== PGPEP1 Pyroglutamyl-peptidase 1, Homo sapiens ==

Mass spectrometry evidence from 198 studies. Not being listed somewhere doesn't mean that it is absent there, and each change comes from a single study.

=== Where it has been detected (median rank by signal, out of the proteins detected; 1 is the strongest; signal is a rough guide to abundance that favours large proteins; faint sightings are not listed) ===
• intestinal epithelial cell monolayers: no. 930 of 5500 (1 study)
• microglia: no. 1400 of 7200 (1 study)
• jejunal enteroids: no. 1700 of 6700 (1 study)
• THP-1 macrophages (Homo sapiens with Vaccinia virus): no. 1800 of 7200 (1 study)
• AMO-1 cells: no. 1600 of 5300 (1 study)
• germinal vesicle oocytes: no. 1700 of 6000 (1 study)
• THP-1 macrophages: no. 1700 of 5200 (6 studies, 1500 to 2900)
• jejunal enterocytes: no. 1900 of 6200 (1 study)
• kidney: no. 1700 of 4500 (1 study)
• skin fibroblasts: no. 2300 of 7300 (2 studies, 2000 to 2500)
• HepAD38 cells: no. 1800 of 4400 (1 study)
• jejunal mucosa: no. 2200 of 6400 (1 study)
• intestinal organoid monolayers (Homo sapiens with microbial community): no. 2200 of 6300 (1 study)
• OVSAHO cells: no. 2000 of 5000 (1 study)
• Caco-2 cells: no. 2100 of 5200 (3 studies, 1200 to 2400)
• skeletal muscle fibers: no. 1400 of 2200 (1 study)
• cardiac endothelial cells: no. 2800 of 8400 (1 study)
• blood outgrowth endothelial cells: no. 2800 of 8300 (1 study)
• 2-cell embryo: no. 2400 of 6100 (1 study)
• iPSC-derived microglia: no. 2500 of 6500 (3 studies, 1500 to 3600)
• enteroids: no. 2500 of 6300 (1 study)
• pancreatic β-like cell spheroids: no. 1600 of 2400 (1 study)
• hepatocyte spheroids: no. 1800 of 3200 (3 studies, 1400 to 1900)
• patient-derived glioblastoma cells: no. 2100 of 4100 (1 study)
• hepatocytes: no. 2100 of 4100 (3 studies, 1900 to 2700)
• soleus muscle: no. 2000 of 3600 (1 study)
• umbilical vein endothelial cells: no. 1800 of 2900 (1 study)
• lung endothelial cells: no. 3100 of 8500 (1 study)
• placenta barrier model: no. 2900 of 7000 (1 study)
• liver endothelial cells: no. 3200 of 8400 (1 study)
• Jurkat cells: no. 3100 of 7600 (4 studies, 2200 to 6300)
• kidney endothelial cells: no. 3300 of 8500 (1 study)
• endothelial colony forming cells: no. 3300 of 8300 (1 study)
• H460 cells: no. 2900 of 6500 (1 study)
• MM.1S cells: no. 2900 of 6200 (2 studies, 2800 to 3000)
• white matter: no. 2200 of 3600 (1 study)
• KM12C cells: no. 3100 of 6800 (1 study)
• monocyte-derived macrophages: no. 2800 of 5700 (6 studies, 1900 to 3800)
• HUVEC: no. 3500 of 8500 (1 study)
• K562 cells: no. 3200 of 6900 (13 studies, middle half 2300 to 3700)
• cardiac fibroblasts: no. 2400 of 3900 (1 study)
• primary hepatocytes: no. 2800 of 5400 (2 studies, 2600 to 3000)
• HepG2 cells: no. 3400 of 7700 (11 studies, middle half 3000 to 4400)
• tumor-associated macrophages: no. 2600 of 4700 (2 studies, 1700 to 3600)
• iPSC-derived astrocytes: no. 3200 of 6900 (2 studies, 2600 to 3900)
• SW620 cells: no. 3300 of 6800 (1 study)
• pancreatic duct-like organoids: no. 2900 of 5200 (2 studies, 2600 to 3200)
• melanoma cells: no. 3500 of 7400 (1 study)
• aortic endothelial cells: no. 3900 of 8600 (1 study)
• LGG275 astrocytoma cells: no. 3100 of 5300 (1 study)
• myocardium: no. 3300 of 6000 (1 study)
• brain endothelial cells: no. 3900 of 8500 (1 study)
• colon organoids: no. 3700 of 7500 (1 study)
• colorectal cancer organoids: no. 3400 of 6200 (1 study)
• HT-1080 cells: no. 3100 of 5000 (1 study)
• iPSC-derived macrophages: no. 3700 of 7200 (2 studies)
• left ventricle: no. 3600 of 6700 (2 studies, 3400 to 3800)
• RKO cells: no. 3400 of 5900 (1 study)
• synovial fibroblasts: no. 3400 of 6000 (1 study)
• iPSC-derived neuronal cells: no. 3900 of 7600 (1 study)
• liver: no. 3400 of 5700 (8 studies, middle half 3100 to 3900)
• KM12SM cells: no. 3700 of 6700 (1 study)
• SW480 cells: no. 4200 of 8500 (3 studies, 3500 to 5000)
• MRC-5 cells: no. 3500 of 5900 (1 study)
• low-grade serous ovarian carcinoma cell lines: no. 3400 of 5500 (1 study)
• OPM-2 cells: no. 4200 of 8100 (1 study)
• THP-1 cells: no. 3600 of 6000 (3 studies, 2100 to 4000)
• COR-L24 cells: no. 4300 of 8500 (1 study)
• blastocyst: no. 3600 of 5800 (1 study)
• PSN1 cells: no. 4400 of 8900 (1 study)
• dermal fibroblasts: no. 3800 of 6400 (3 studies, 3000 to 3900)
• PC-3 cells: no. 4200 of 7900 (2 studies, 4000 to 4400)
• bone marrow mesenchymal stromal cells: no. 3600 of 5800 (1 study)
• MRC-5 cells (Homo sapiens with Simian adenovirus Y25 with Severe acute respiratory syndrome coronavirus 2): no. 3700 of 5900 (1 study)
• lymphoma cell lines: no. 4600 of 9100 (1 study)
• MCF-7 cells: no. 3700 of 6000 (2 studies, 3300 to 4200)
• Calu-3 cells (Homo sapiens with Severe acute respiratory syndrome coronavirus 2): no. 3700 of 5800 (2 studies, 2400 to 5000)
• kidney tubulointerstitium: no. 4000 of 6800 (1 study)
• AML cells: no. 3800 of 6200 (2 studies, 3700 to 4000)
• Huh7 cells: no. 4400 of 8200 (5 studies, 3400 to 7300)
• LM2 cells: no. 4200 of 7400 (1 study)
• foreskin fibroblasts: no. 4700 of 9000 (1 study)
• kidney cortex: no. 3900 of 6200 (1 study)
• MelJuSo cells: no. 4000 of 6700 (1 study)
• GAMG cells: no. 4000 of 6600 (1 study)
• Ramos cells: no. 4100 of 6700 (2 studies)
• DLD-1 cells: no. 4900 of 8900 (3 studies, 4200 to 5600)
• induced pluripotent stem cells: no. 4600 of 7900 (3 studies, 2400 to 5500)
• embryonic stem cells: no. 5000 of 9000 (1 study)
• EOL-1 cells: no. 4100 of 5900 (1 study)
• prostate cancer cells: no. 5300 of 9600 (1 study)
• LP-1 cells: no. 4800 of 8100 (1 study)
• U-87 MG cells: no. 4800 of 7900 (2 studies, 4600 to 5000)
• HMy2.C1R cells: no. 4700 of 7700 (1 study)
• iPSC-derived astrocytes (Homo sapiens with JC polyomavirus): no. 4700 of 7600 (1 study)
• colorectal tumor: no. 5400 of 10000 (1 study)
• MV4-11 cells: no. 4800 of 7700 (2 studies, 4200 to 5400)
• U251 cells: no. 4400 of 6600 (2 studies, 3700 to 5200)
• SW1463 cells: no. 5100 of 8600 (1 study)
• iPSC-derived dopaminergic neurons: no. 5200 of 8800 (1 study)
• PANC-1 cells: no. 5100 of 8400 (1 study)
• cardiac organoids: no. 4500 of 6600 (1 study)
• Huh7 cells (Homo sapiens with SARS coronavirus): no. 4500 of 6500 (1 study)
• LS1034 cells: no. 5000 of 7900 (1 study)
• LS180 cells: no. 6000 of 11000 (1 study)
• Merkel cell carcinoma xenograft tumor (Homo sapiens with Mus musculus): no. 5900 of 11000 (1 study)
• ovarian tumor: no. 5400 of 8900 (1 study)
• prostate cancer organoids: no. 4800 of 7100 (1 study)
• retinal pigment epithelium: no. 4900 of 7100 (1 study)
• mobilized peripheral blood CD34+ cells: no. 5400 of 8300 (1 study)
• iPSC-derived cardiomyocytes: no. 5600 of 8800 (2 studies, 3800 to 7400)
• TT cells: no. 5400 of 8100 (1 study)
• leukemic stem/progenitor cells: no. 5400 of 7800 (1 study)
• NCI-H660 cells: no. 6000 of 9500 (1 study)
• embryoid bodies: no. 6100 of 9500 (1 study)
• kidney tubular epithelial cells: no. 6100 of 9200 (1 study)
• lentoid bodies: no. 6000 of 8700 (1 study)
• MDA-MB-468 cells: no. 7300 of 11000 (1 study)

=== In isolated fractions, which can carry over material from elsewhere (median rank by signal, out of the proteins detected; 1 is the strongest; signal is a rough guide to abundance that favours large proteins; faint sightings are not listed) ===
• engineered vascular tissue, ECM-enriched extract (guanidine): no. 2300 of 7800 (1 study)

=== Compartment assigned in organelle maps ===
• cytosol, including cytoskeleton: HCC827 cells
• cytosol: HEK293 cells

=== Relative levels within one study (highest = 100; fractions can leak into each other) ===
• haematopoietic and lymphoid cancer cell lines 100, pancreas cancer cell lines 73, large intestine cancer cell lines 64, liver cancer cell lines 61, down to esophagus cancer cell lines 22
• MCF7 cells 100, HCC1419 cells 99, HCC1143 cells 72, T47D cells 67, down to CAL-51 cells 44
• HCC2157 cells 100, MDA-MB-453 cells 87, MDA-MB-231 cells 64, HCC1937 cells 52, down to SUM185PE cells 27
• G-361 cells 100, A375 cells 97, SK-MEL-1 cells 63, SH-4 cells 31, down to SK-MEL-3 cells 24
• TALL-104 cells 100, CCRF-HSB-2 cells 60, MOLT-13 cells 57, BE-13 cells 46, down to COG-LL-355h cells 12
• COR-L24 cells 100, TT cells 50
• Hep3B cells 100, PLC/PRF/5 cells 90, HepG2 cells 56, Huh7 cells 40, down to PH5CH hepatocytes 3
• K562 cells 100, MCF7 cells 18, SK-MEL-2 cells 15, Jurkat cells 13
• HepG2 cells 100, RKO cells 38, Jurkat cells 30, K562 cells 27, down to U2OS cells 8
• Hep3B cells 100, PLC/PRF/5 cells 89, HepG2 cells 56, Huh7 cells 40, down to PH5CM-LTb1 cells 3
• OVSAHO cells 100, CaOV3 cells 26, IGROV1 cells 25

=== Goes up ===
• human A375 melanoma cells; riboflavin-deficient vs 1 µM riboflavin medium, 144 h: 2-fold (n=5)
• human A431 epidermoid carcinoma cells; gefitinib (48 h) vs untreated, both with control siRNA: 1.5-fold (n=3)
• human A549 lung adenocarcinoma cells; bleomycin (60 ug/mL, 72 h) vs DMSO control: 1.6-fold (n=5)
• human A549 lung carcinoma cells; cisplatin vs dimethylformamide vehicle: 2.1-fold (n=5)
• primary human brain astrocytes cultured from healthy cortical tissue; SARS-CoV-2 infection vs mock: 1.3-fold (n=3)
• human Calu-3 cells; SARS-CoV-2 infection (24 h) vs mock: 2.2-fold (n=3)
• differentiated epithelial cells of human colon organoids grown in vitro vs stem cells of human colon organoids grown in vitro; differentiated cells vs stem cells: 1.5-fold (n=3)
• cultured human cells; FBL knockdown vs scrambled control, 96 h: 1.8-fold (n=3)
• human GSC456 glioblastoma stem cells; YRDC knockdown vs control knockdown, both in high threonine medium: 1.8-fold (n=4)
• human HCC827 lung adenocarcinoma cells; gefitinib-resistant HCC827/GR vs parental HCC827: 2.8-fold (n=3)
• human HCT116 cells with auxin-inducible degron-tagged UPF1; auxin-induced UPF1 depletion (24 h) vs DMSO: 1.8-fold (n=4)
• CD34-positive hematopoietic stem cells from mobilized peripheral blood of healthy donors, expanded in vitro; 14 days on 2D polystyrene vs day 0: 2.1-fold (n=4)
• CD34-positive hematopoietic stem cells from mobilized peripheral blood of healthy donors, expanded in vitro; 14 days on 3D PDMS scaffolds vs day 0: 2.2-fold (n=4)
• human HL-60 acute myeloid leukemia cells; venetoclax-azacitidine resistant subline vs parental: 2.7-fold (n=4)
• NP-40-soluble fraction of human IMR90 lung fibroblasts; replicative senescent vs proliferative: 2.2-fold (n=4)
• proliferative early-passage human IMR90 lung fibroblasts; serum starvation (0.01% FBS, 1 day) vs complete medium: 2.5-fold (n=3)
• proliferative early-passage human IMR90 lung fibroblasts; hydrogen peroxide (2 h, lysed 24 h later) vs untreated: 1.5-fold (n=3)
• human iPSC-derived cardiomyocytes; day 60 vs day 5 of maturation, cTnC D65A mutant: 23-fold (n=3)
• human induced pluripotent stem cells differentiated into keratinocytes in culture; day 17 of differentiation vs day 0: 2.5-fold (n=5)
• human Ff-I01 iPSCs differentiated into hepatocyte-like cells in 2D culture; day 13 of differentiation vs day 0 iPSCs: 2-fold (n=3)
• human Ff-I01 iPSCs differentiated into hepatocyte-like cells in 2D culture; day 17 of differentiation vs day 0 iPSCs: 2.8-fold (n=2)
• human Ff-I01 iPSCs differentiated into hepatocyte-like cells in 2D culture; day 21 of differentiation vs day 0 iPSCs: 6.5-fold (n=3)
• human jejunal enteroids derived from adult stem cells; basal-out suspension culture vs Matrigel culture, both in differentiation medium for 6 days: 2.2-fold (n=4)
• liver biopsies from adults; NASH vs healthy liver: quantified only in NASH (n=4)
• human LNCaP cells grown in charcoal-stripped serum medium; 10 nM R1881 vs ethanol vehicle: 2.1-fold (n=3)
• human MCF7 breast cancer cells; long-term estrogen-deprived (LTED) cells in their own estrogen-free medium vs parental cells in normal medium: quantified only in LTED (n=3)
• human MCF7 breast cancer cells; long-term estrogen deprivation vs parental regular medium: 2.7-fold (n=3)
• human MDA-MB-231 breast cancer cells; palbociclib (7 days) vs DMSO, in serum-containing medium: 1.7-fold (n=2)
• human MDA-MB-231 breast cancer cells; palbociclib (7 days) vs DMSO, serum-free medium for the last 24 h: 1.5-fold (n=3)
• primary human myotubes differentiated in culture from skeletal muscle myoblasts in serum-free medium; day 10 vs day 1 of differentiation, without IGF1: 2.3-fold (n=4)
• primary human myotubes differentiated in culture from skeletal muscle myoblasts in serum-free medium; day 10 vs day 1 of differentiation, with IGF1: 4.1-fold (n=4)
• human NCI-H1944 lung adenocarcinoma cells; IFN-γ (48 h) vs no IFN-γ, both with PTP4A1 siRNA: 1.3-fold (n=3)
• human PANC-1 pancreatic cancer cells; RMC-7977 (168 h) vs DMSO: 2.5-fold (n=3)
• human pancreatic ductal adenocarcinoma cells; sotorasib plus JWJ-01-306 vs sotorasib alone (5 days): 1.9-fold (n=3)
• pancreatic cells differentiated in vitro from human embryonic stem cell line HUES8; day 59 duct-like organoids vs day 13 pancreatic progenitors: 2.2-fold (n=3)
• human PaTu-8902 pancreatic cancer cells; 5 uM brequinar (7 days) vs DMSO: 1.7-fold (n=3)
• human PC3 cells; compound T (48 h) vs DMSO: 1.9-fold (n=3)
• human ReNcell neural stem cells differentiated into neurons; day 18 vs day 0 of neuronal induction, 2D culture: 1.7-fold (n=2)
• human SH-SY5Y neuroblastoma cells; differentiation for 10 days vs undifferentiated, wild type: 4.7-fold (n=3)
• human SW1222 colorectal cancer cells; hypoxia vs normoxia, both at pH 6.4: 2.3-fold (n=3)
• human SW1222 colorectal cancer cells; acidic pH 6.4 vs pH 7.4, both in hypoxia: 1.8-fold (n=3)
• PMA-differentiated human THP-1 macrophages vs human THP-1 cells; PMA-differentiated M0 macrophages vs undifferentiated THP-1 monocytes: 1.9-fold (n=3)
• human U1 promonocytic cells latently infected with HIV-1; DON vs untreated: 1.5-fold (n=3)
• human U1 promonocytic cells latently infected with HIV-1; DON plus prostratin vs untreated: 1.3-fold (n=3)
• human U251 glioblastoma cells under continuous temozolomide treatment; temozolomide for 3 days vs untreated: 2-fold (n=5)
• human U251 glioblastoma cells under continuous temozolomide treatment; temozolomide for 6 days vs untreated: 5.2-fold (n=5)
• human U251 glioblastoma cells under continuous temozolomide treatment; temozolomide for 10 days vs untreated: 4.2-fold (n=5)
• human U251 glioblastoma cells under continuous temozolomide treatment; temozolomide for 13 days vs untreated: 2.4-fold (n=5)
• human U937 promonocytic cells; prostratin vs untreated: 1.7-fold (n=3)
• human U937 promonocytic cells; DON plus prostratin vs untreated: 1.6-fold (n=3)

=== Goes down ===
• human 22Rv1 prostate cancer cells vs human RWPE-1 benign prostate epithelial cells; 22Rv1 prostate cancer cells vs benign RWPE-1 cells, both in MEM: 3-fold (n=3)
• human A375 melanoma cells; CR-1-31-B (10 nM, 36 h) vs DMSO: 2.5-fold (n=4)
• BRAF-inhibitor-resistant human A375R melanoma cells selected with PLX4032; CR-1-31-B (10 nM, 36 h) vs DMSO: 2.5-fold (n=4)
• FACS-purified hCD45+ hCD33+ leukemic blasts from acute myeloid leukemia; second-passage xenograft vs primary sample: 4.5-fold (n=5)
• human ASC/TERT1 adipose-derived mesenchymal stem cells carrying an empty vector; osteogenic induction for 14 days vs growth medium (day 0), mock control cells: 1.7-fold (n=3)
• human HFF-1 foreskin fibroblasts; HCMV infection (72 h) vs mock, in wild-type cells: 2.6-fold (n=4)
• induced hepatocytes differentiated from human iPSCs in culture vs human induced pluripotent stem cells; induced hepatocytes vs iPSCs, both control: 2.1-fold (n=5)
• H9 human embryonic stem cells differentiating into induced neurons by NGN2 induction; day 2 vs day 0 of neuronal differentiation: 1.5-fold (n=2)
• H9 human embryonic stem cells differentiating into induced neurons by NGN2 induction; day 4 vs day 0 of neuronal differentiation: 1.8-fold (n=2)
• H9 human embryonic stem cells differentiating into induced neurons by NGN2 induction; day 6 vs day 0 of neuronal differentiation: 1.8-fold (n=2)
• H9 human embryonic stem cells differentiating into induced neurons by NGN2 induction; day 8 vs day 0 of neuronal differentiation: 1.3-fold (n=2)
• H9 human embryonic stem cells differentiating into induced neurons by NGN2 induction; day 12 vs day 0 of neuronal differentiation: 1.4-fold (n=2)
• human induced pluripotent stem cells 201B7 vs human dermal fibroblasts HDF1388 in culture; iPSC 201B7 vs parental dermal fibroblasts: 3.7-fold (n=3)
• human K562 leukemia cells; CDS2 knockout vs control sgRNA: 1.7-fold (n=4)
• adjacent non-tumour kidney tissue from patients with chromophobe renal cell carcinoma; chromophobe renal cell carcinoma tumour vs adjacent healthy kidney tissue: quantified only in healthy kidney (n=10)
• liver tissue from patients with hepatocellular carcinoma; hepatocellular carcinoma tumor vs adjacent non-tumor tissue: 2.1-fold (n=124)
• immune cell-depleted cell pellets (tumor, hepatocyte and stromal cells) from liver tissue of patients with hepatocellular carcinoma; hepatocellular carcinoma tumor vs adjacent non-tumorous liver: 1.9-fold (n=29)

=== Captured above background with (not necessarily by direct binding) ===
• anti-FLAG pull-downs from human CHLA-266 atypical teratoid rhabdoid tumor cells; 3xFLAG-AMBRA1 pull-down vs 3xFLAG alone: 10-fold (n=5)

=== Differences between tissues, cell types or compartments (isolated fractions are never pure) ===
• Homo sapiens; immortalized HCMEC/D3 cells vs primary HBMVEC: 1.6-fold lower (n=3)
• Homo sapiens; HepG2 cells vs PH5CH hepatocytes: 16-fold higher (n=3)
• Homo sapiens; hiPS cells vs HEK293 cells, both carrying inducible KRAB-dCas9: 19-fold higher (n=3)